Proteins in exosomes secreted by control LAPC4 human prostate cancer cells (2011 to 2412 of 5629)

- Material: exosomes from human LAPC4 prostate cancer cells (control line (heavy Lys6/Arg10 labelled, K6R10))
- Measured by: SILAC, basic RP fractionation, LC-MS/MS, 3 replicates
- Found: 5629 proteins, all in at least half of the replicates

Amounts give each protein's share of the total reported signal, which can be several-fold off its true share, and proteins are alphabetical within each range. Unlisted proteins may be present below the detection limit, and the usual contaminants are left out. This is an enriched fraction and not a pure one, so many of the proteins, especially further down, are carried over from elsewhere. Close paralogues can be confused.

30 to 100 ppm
symbol	accession	usual location
ABCF2	Q9UG63	
ACOX1	Q15067	peroxisome
ACTL6A	O96019	nucleus
ADCY3	O60266	cell membrane and cytoplasm
ADD2	P35612	cytoplasm and cytoskeleton
ADI1	Q9BV57	cytoplasm and nucleus
ADK	P55263	nucleus and cytoplasm
ADRM1	Q16186	cytoplasm and nucleus
AGFG1	P52594	nucleus and cytoplasmic vesicle
AIFM2	Q9BRQ8	lipid droplet and cell membrane
AKT2	P31751	cytoplasm and nucleus
ALDH4A1	P30038	mitochondrion
ANAPC5	Q9UJX4	nucleus and cytoplasm
ANP32E	Q9BTT0	cytoplasm and nucleus
ANXA3	P12429	
AP1M1	Q9BXS5	Golgi and cytoplasmic vesicle
AP3S1	Q92572	Golgi and cytoplasmic vesicle membrane
APOBEC3B	Q9UH17	nucleus
ARHGAP31	Q2M1Z3	cell projection and lamellipodium
ARL1	P40616	Golgi and membrane
ARPC1B	O15143	cytoplasm and cytoskeleton
ARPC3	O15145	cytoplasm and cytoskeleton
ARPC5L	Q9BPX5	cytoplasm and cytoskeleton
ASPH	Q12797	endoplasmic reticulum and sarcoplasmic reticulum membrane
ATP11A	P98196	cell membrane and early endosome
ATP2B3	Q16720	cell membrane and presynaptic cell membrane
ATP5F1D	P30049	mitochondrion
ATP5IF1	Q9UII2	mitochondrion
ATP9A	O75110	early endosome membrane and recycling endosome membrane
ATPAF1	Q5TC12	mitochondrion
ATXN2L	Q8WWM7	membrane and cytoplasm
BCAM	P50895	cell membrane
BDH2	Q9BUT1	cytoplasm
BHMT	Q93088	cytoplasm and cytosol
BICD2	Q8TD16	Golgi and cytoplasm
BMS1	Q14692	nucleus and nucleolus
C2orf72	A6NCS6	
CANT1	Q8WVQ1	endoplasmic reticulum and Golgi
CBR3	O75828	cytoplasm
CBX5	P45973	nucleus and chromosome
CC2D1B	Q5T0F9	nucleus
CCM2	Q9BSQ5	cytoplasm
CD58	P19256	cell membrane
CD99	P14209	membrane
CENPV	Q7Z7K6	chromosome and centromere
CIAO1	O76071	cytoplasm
CIAPIN1	Q6FI81	cytoplasm and nucleus
CIB1	Q99828	membrane and cell membrane
CIT	O14578	cytoplasm
CLASP1	Q7Z460	cytoplasm and cytoskeleton
CLPTM1L	Q96KA5	endoplasmic reticulum
CNN3	Q15417	
COL6A1	P12109	secreted and extracellular space
COPE	O14579	cytoplasm and Golgi
COPG2	Q9UBF2	cytoplasm and cytosol
CPSF7	Q8N684	nucleus and cytoplasm
CPT1A	P50416	mitochondrion
CRK	P46108	cytoplasm and cell membrane
CROCC	Q5TZA2	cytoplasm and cytoskeleton
CSNK1A1	P48729	cytoplasm and cytoskeleton
CTBP1	Q13363	cytoplasm and nucleus
CTDSP1	Q9GZU7	nucleus
CTSC	P53634	lysosome
DAAM1	Q9Y4D1	cytoplasm and cytoskeleton
DAD1	P61803	endoplasmic reticulum
DAGLB	Q8NCG7	cell membrane
DAZAP1	Q96EP5	cytoplasm and nucleus
DBI	P07108	endoplasmic reticulum and Golgi
DDI2	Q5TDH0	cytoplasm and cytosol
DENR	O43583	cytoplasm
DPM3	Q9P2X0	endoplasmic reticulum
DPYSL3	Q14195	cytoplasm and cell projection
DRG1	Q9Y295	nucleus and cytoplasm
DTNB	O60941	cytoplasm and postsynaptic density
DUSP3	P51452	nucleus and cytoplasm
ECE1	P42892	cell membrane
EEF1E1	O43324	cytoplasm and cytosol
EFNB2	P52799	cell membrane and cell junction
EIF1B	O60739	
EIF2B3	Q9NR50	cytoplasm and cytosol
EIF3H	O15372	cytoplasm
EIF4A2	Q14240	
EML4	Q9HC35	cytoplasm and cytoskeleton
ENO2	P09104	cytoplasm and cell membrane
EPHA3	P29320	cell membrane and secreted
ERCC6L	Q2NKX8	chromosome and centromere
ERGIC2	Q96RQ1	endoplasmic reticulum and Golgi
FAM162A	Q96A26	mitochondrion
FAM234A	Q9H0X4	membrane
FANCI	Q9NVI1	nucleus and cytoplasm
FBXL20	Q96IG2	cytoplasm
FMNL3	Q8IVF7	cytoplasm and cell membrane
FRS2	Q8WU20	endomembrane system
FTSJ3	Q8IY81	nucleus and nucleolus
FUCA1	P04066	lysosome
FUS	P35637	nucleus
GBA1	P04062	lysosome
GCLM	P48507	
GET3	O43681	cytoplasm and endoplasmic reticulum
GGCT	O75223	
GNA12	Q03113	cell membrane and lateral cell membrane
GNE	Q9Y223	cytoplasm and cytosol
GNG11	P61952	cell membrane
GNG7	O60262	cell membrane
GNS	P15586	lysosome
GOLM1	Q8NBJ4	Golgi
GPX1	P07203	cytoplasm and mitochondrion
GRK2	P25098	cytoplasm and cell membrane
GRSF1	Q12849	mitochondrion and cytoplasm
GTF3C4	Q9UKN8	nucleus
GTF3C5	Q9Y5Q8	nucleus
GUF1	Q8N442	mitochondrion
H2AX/H2AC1	P16104	nucleus and chromosome
HBS1L	Q9Y450	cytoplasm
HCCS	P53701	mitochondrion and membrane
HDAC2	Q92769	nucleus and cytoplasm
HEBP2	Q9Y5Z4	cytoplasm and mitochondrion
HECTD3	Q5T447	cytoplasm and perinuclear region
HINT3	Q9NQE9	cytoplasm and nucleus
HMOX2	P30519	microsome membrane and endoplasmic reticulum
HTATSF1	O43719	nucleus and chromosome
IDE	P14735	cytoplasm and cytosol
INTS2	Q9H0H0	nucleus and cytoplasm
ITM2C	Q9NQX7	lysosome and cell membrane
JPT2	Q9H910	cytoplasm and nucleus
KDSR	Q06136	endoplasmic reticulum
KIT	P10721	cell membrane and cytoplasm
KLC1	Q07866	cell projection and growth cone
KRIT1	O00522	cytoplasm and cytoskeleton
LAMA4	Q16363	secreted and extracellular space
LAMTOR1	Q6IAA8	lysosome and late endosome membrane
LARS2	Q15031	mitochondrion
LCLAT1	Q6UWP7	endoplasmic reticulum
LEMD3	Q9Y2U8	nucleus
LLGL2	Q6P1M3	cytoplasm
LMAN2L	Q9H0V9	endoplasmic reticulum and Golgi
LRP4	O75096	cell membrane
LRRC4B	Q9NT99	membrane and presynaptic cell membrane
LRRC8C	Q8TDW0	cell membrane and endoplasmic reticulum
MAD2L1	Q13257	nucleus and chromosome
MAP2K1	Q02750	cytoplasm and cytoskeleton
MATN2	O00339	secreted
METAP1	P53582	cytoplasm
MON2	Q7Z3U7	early endosome membrane
MPI	P34949	cytoplasm
MRPL11	Q9Y3B7	mitochondrion
MRPL13	Q9BYD1	mitochondrion
MRPL19	P49406	mitochondrion
MRPL22	Q9NWU5	mitochondrion
MRPL45	Q9BRJ2	mitochondrion
MRPL48	Q96GC5	mitochondrion
MRPL49	Q13405	mitochondrion
MRPL53	Q96EL3	mitochondrion
MRPL58	Q14197	mitochondrion
MRPL9	Q9BYD2	mitochondrion
MRPS11	P82912	mitochondrion
MTA2	O94776	nucleus
MTCH1	Q9NZJ7	mitochondrion
MTHFS	P49914	cytoplasm
MYDGF	Q969H8	secreted and endoplasmic reticulum
NAA10	P41227	cytoplasm and nucleus
NAA50	Q9GZZ1	cytoplasm and nucleus
NANS	Q9NR45	
NCAPH	Q15003	nucleus and cytoplasm
NCBP1	Q09161	nucleus and cytoplasm
NCK2	O43639	cytoplasm and endoplasmic reticulum
NDUFA6	P56556	mitochondrion
NDUFS7	O75251	mitochondrion
NELFB	Q8WX92	nucleus
NFXL1	Q6ZNB6	membrane
NGFR	P08138	cell membrane and cytoplasm
NHERF2	Q15599	endomembrane system and nucleus
NLE1	Q9NVX2	nucleus and nucleolus
NOL9	Q5SY16	nucleus and nucleolus
NRBP1	Q9UHY1	cytoplasm and cell cortex
NRDC	O43847	mitochondrion and cell projection
NTMT1	Q9BV86	nucleus
NUDCD2	Q8WVJ2	chromosome and centromere
NUDT5	Q9UKK9	nucleus
NUMA1	Q14980	nucleus and nucleoplasm
NUP85	Q9BW27	nucleus and nuclear pore complex
NUP98	P52948	nucleus and nuclear pore complex
NUTF2	P61970	cytoplasm and cytosol
OBSL1	O75147	cytoplasm and cytoskeleton
OCRL	Q01968	cytoplasmic vesicle and phagosome membrane
OSTF1	Q92882	cytoplasm
PACS1	Q6VY07	Golgi
PALLD	Q8WX93	cytoplasm and cytoskeleton
PAM16	Q9Y3D7	mitochondrion
PBDC1	Q9BVG4	
PCCA	P05165	mitochondrion
PCDHGC3	Q9UN70	cell membrane
PDGFD	Q9GZP0	secreted
PDLIM5	Q96HC4	postsynaptic density and presynapse
PDPR	Q8NCN5	mitochondrion
PEPD	P12955	
PEX11B	O96011	peroxisome
PFDN5	Q99471	nucleus and cytoplasm
PGLYRP2	Q96PD5	secreted and membrane
PGP	A6NDG6	
PHF6	Q8IWS0	nucleus and nucleolus
PIK3CB	P42338	cytoplasm and nucleus
PIN4	Q9Y237	nucleus and nucleolus
PITPNA	Q00169	cytoplasm and nucleus
PLCB4	Q15147	cell membrane
PLXND1	Q9Y4D7	cell membrane and cell projection
PMAIP1	Q13794	mitochondrion
PMM2	O15305	cytoplasm
POFUT1	Q9H488	endoplasmic reticulum
POLR1C	O15160	nucleus and nucleolus
PPME1	Q9Y570	
PPP2R1B	P30154	
PPP2R5E	Q16537	cytoplasm
PPP6R3	Q5H9R7	cytoplasm and nucleus
PRAF2	O60831	endosome membrane
PRCP	P42785	lysosome
PRPSAP2	O60256	
PSMD9	O00233	
PTGES2	Q9H7Z7	Golgi and cytoplasm
PTGR1	Q14914	cytoplasm
PTPRS	Q13332	cell membrane and cell projection
PTRH2	Q9Y3E5	mitochondrion
RAB18	Q9NP72	endoplasmic reticulum and Golgi
RAB31	Q13636	Golgi and early endosome
RAP1GDS1	P52306	cytoplasm and cytosol
RBMX/RBMXL1	P38159	nucleus
RCL1	Q9Y2P8	nucleus and nucleolus
RFC1	P35251	nucleus
RPS21	P63220	cytoplasm and cytosol
RPS6KA1	Q15418	nucleus and cytoplasm
RPS6KB1	P23443	synapse and synaptosome
RPTOR	Q8N122	lysosome and cytoplasm
SDC4	P31431	membrane and secreted
SDF4	Q9BRK5	Golgi and cytoplasm
SEC11A	P67812	endoplasmic reticulum
SEC23IP	Q9Y6Y8	cytoplasmic vesicle and copii-coated vesicle membrane
SEC24C	P53992	cytoplasmic vesicle and copii-coated vesicle membrane
SEH1L	Q96EE3	chromosome and centromere
SERPINE2	P07093	secreted and extracellular space
SF3B2	Q13435	nucleus
SFXN4	Q6P4A7	mitochondrion
SGPL1	O95470	endoplasmic reticulum
SH3KBP1	Q96B97	cytoplasm and cytoskeleton
SKIC2	Q15477	nucleus and cytoplasm
SLC22A23	A1A5C7	membrane
SLC39A14	Q15043	cell membrane and apical cell membrane
SLC39A6	Q13433	cell membrane and cell projection
SMAD3	P84022	cytoplasm and nucleus
SNRPD2	P62316	cytoplasm and cytosol
SNX33	Q8WV41	cytoplasm and cytosol
SRPX	P78539	cell surface
SRSF11	Q05519	nucleus
STEAP2	Q8NFT2	endosome membrane and cell membrane
STK11	Q15831	nucleus and cytoplasm
STX16	O14662	Golgi and cytoplasm
SUPT5H	O00267	nucleus
TARS2	Q9BW92	mitochondrion
TCOF1	Q13428	nucleus and nucleolus
TFCP2	Q12800	nucleus
THOC6	Q86W42	nucleus
TIMM8A	O60220	mitochondrion
TIMP3	P35625	secreted and extracellular space
TK1	P04183	cytoplasm
TMEM97	Q5BJF2	rough endoplasmic reticulum membrane and nucleus
TOMM34	Q15785	cytoplasm and mitochondrion
TPD52	P55327	
TRIP12	Q14669	nucleus and nucleoplasm
TSPAN15	O95858	cell membrane and late endosome membrane
TSPAN33	Q86UF1	cell membrane and cell junction
TTC7A	Q9ULT0	cytoplasm and cell membrane
TXNDC17	Q9BRA2	cytoplasm
TXNRD1	Q16881	cytoplasm and nucleus
UBE3C	Q15386	
UBL5	Q9BZL1	cytoplasm and nucleus
UBTD1	Q9HAC8	
UBTF	P17480	nucleus and nucleolus
UFL1	O94874	endoplasmic reticulum and cytoplasm
ULBP3	Q9BZM4	cell membrane
URGCP	Q8TCY9	cytoplasm and nucleus
USP11	P51784	nucleus and cytoplasm
USP47	Q96K76	cytoplasm
VANGL2	Q9ULK5	cell membrane
VAPB	O95292	endoplasmic reticulum
VPS26A	O75436	cytoplasm and endosome membrane
VPS37D	Q86XT2	late endosome membrane
WDR59	Q6PJI9	lysosome
WWP1	Q9H0M0	cytoplasm and cell membrane
ZNRD2	O60232	cytoplasm
ZZEF1	O43149	

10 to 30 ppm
gene	accession	usual location
ABHD11	Q8NFV4	mitochondrion
ACP2	P11117	lysosome
ADPGK	Q9BRR6	secreted
ANAPC7	Q9UJX3	cytoplasm and cytoskeleton
ATAD1	Q8NBU5	mitochondrion and peroxisome
ATL3	Q6DD88	endoplasmic reticulum
ATP6V1C1	P21283	cytoplasmic vesicle and secretory vesicle
BIRC6	Q9NR09	Golgi and endosome
BRAF	P15056	nucleus and cytoplasm
CALD1	Q05682	cytoplasm and cytoskeleton
CAMK1	Q14012	cytoplasm and nucleus
CD99L2	Q8TCZ2	cell membrane and cell junction
CDC23	Q9UJX2	
COL4A1	P02462	secreted and extracellular space
CRTAP	O75718	secreted and extracellular space
CSTF1	Q05048	nucleus
CYB5A	P00167	endoplasmic reticulum and microsome membrane
CYB5R1	Q9UHQ9	membrane
DAG1	Q14118	secreted and extracellular space
DCTPP1	Q9H773	mitochondrion and nucleus
DDX39A	O00148	nucleus and cytoplasm
DNAJB6	O75190	cytoplasm and perinuclear region
EIF2B4	Q9UI10	cytoplasm and cytosol
EIF3K	Q9UBQ5	nucleus and cytoplasm
EMC2	Q15006	endoplasmic reticulum
EMG1	Q92979	nucleus and nucleolus
F2RL1	P55085	cell membrane
FHL2	Q14192	cytoplasm and nucleus
FKBP5	Q13451	cytoplasm and nucleus
FLII	Q13045	nucleus and cytoplasm
FN3KRP	Q9HA64	
FRAS1	Q86XX4	cell membrane
FZD7	O75084	cell membrane and endosome membrane
GNPAT	O15228	peroxisome
GPD1L	Q8N335	cytoplasm
GPRC5B	Q9NZH0	cell membrane and cytoplasmic vesicle membrane
HS6ST2	Q96MM7	membrane
KNTC1	P50748	cytoplasm and nucleus
KPNA1	P52294	cytoplasm and nucleus
LYRM7	Q5U5X0	mitochondrion
MAPK14	Q16539	cytoplasm and nucleus
MAPKAP1	Q9BPZ7	cell membrane and endoplasmic reticulum
MCCC1	Q96RQ3	mitochondrion
MCMBP	Q9BTE3	nucleus
ME1	P48163	cytoplasm
MME	P08473	cell membrane
MRPL23	Q16540	mitochondrion
MRPL24	Q96A35	mitochondrion
MRPL3	P09001	mitochondrion
MRPL40	Q9NQ50	mitochondrion
MRPS35	P82673	mitochondrion
MTX1	Q13505	membrane and mitochondrion
NDE1	Q9NXR1	cytoplasm and cytoskeleton
NDUFB3	O43676	mitochondrion
NDUFB7	P17568	mitochondrion
NDUFS8	O00217	mitochondrion
NMT1	P30419	cytoplasm and cytosol
NOG	Q13253	secreted
NOP2	P46087	nucleus and nucleolus
NSFL1C	Q9UNZ2	nucleus and Golgi
OSBPL3	Q9H4L5	endoplasmic reticulum and cytoplasm
OTULIN	Q96BN8	cytoplasm
PAG1	Q9NWQ8	cell membrane
PDIA5	Q14554	endoplasmic reticulum
PHACTR4	Q8IZ21	cytoplasm and cell projection
PHKB	Q93100	cell membrane
PLAA	Q9Y263	nucleus and cytoplasm
PLAT	P00750	secreted and extracellular space
PML	P29590	nucleus and nucleoplasm
PPIL1	Q9Y3C6	nucleus
PREB	Q9HCU5	endoplasmic reticulum and nucleus
PRKRA	O75569	cytoplasm and perinuclear region
PSPC1	Q8WXF1	nucleus and nucleolus
PTPN13	Q12923	cytoplasm and cytoskeleton
PTPN6	P29350	cytoplasm and nucleus
QDPR	P09417	
RAB12	Q6IQ22	recycling endosome membrane and lysosome
RAB4A	P20338	membrane and cytoplasm
RAB8B	Q92930	cell membrane and cytoplasmic vesicle
RABGGTA	Q92696	
RER1	O15258	Golgi
RND3	P61587	Golgi
RTN1	Q16799	endoplasmic reticulum and Golgi
SAMHD1	Q9Y3Z3	nucleus and chromosome
SARS2	Q9NP81	mitochondrion
SET/SETSIP	Q01105	cytoplasm and cytosol
SFXN2	Q96NB2	mitochondrion
SH3BGRL3	Q9H299	cytoplasm and cytosol
SLC25A12	O75746	mitochondrion
SLC25A19	Q9HC21	mitochondrion
SLC25A25/SLC25A23	Q6KCM7	mitochondrion
SLC33A1	O00400	endoplasmic reticulum
SLC7A6	Q92536	cell membrane
SNF8	Q96H20	cytoplasm and endosome membrane
SNRNP40	Q96DI7	nucleus
SPR	P35270	cytoplasm
STRN	O43815	cytoplasm and membrane
SYK	P43405	cell membrane and cytoplasm
TBC1D10A	Q9BXI6	cell projection and microvillus
TIPRL	O75663	cytoplasm
TMEM65	Q6PI78	cell membrane and mitochondrion
TOR1A	O14656	endoplasmic reticulum and nucleus
TSPAN2	O60636	membrane
TSR1	Q2NL82	nucleus and nucleolus
TTC1	Q99614	
TWF2	Q6IBS0	cytoplasm and cytoskeleton
TXNRD2	Q9NNW7	mitochondrion
UBE2Z	Q9H832	cytoplasm and nucleus
UBTD2	Q8WUN7	cytoplasm
UEVLD	Q8IX04	
VAC14	Q08AM6	endosome membrane and microsome membrane
VTI1B	Q9UEU0	early endosome membrane and late endosome membrane
WDR48	Q8TAF3	nucleus and cytoplasm